# Ciao1 (Probable cytosolic iron-sulfur protein assembly protein Ciao1) in Drosophila melanogaster

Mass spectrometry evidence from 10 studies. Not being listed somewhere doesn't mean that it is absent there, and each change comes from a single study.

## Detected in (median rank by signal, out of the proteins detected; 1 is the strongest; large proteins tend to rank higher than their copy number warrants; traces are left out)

- preblastoderm embryo extract | #1200 of 2500 (1 study)
- midgut | #1200 of 2400 (1 study)
- whole body | #2100 of 4900 (2 studies, 1700 to 2500)
- S2R+ cells | #2000 of 4200 (1 study)
- head | #2300 of 5300 (3 studies, 2000 to 2700)
- testis | #2500 of 5700 (1 study)
- larva | #2800 of 5100 (2 studies)
- prepupa | #3600 of 6900 (1 study)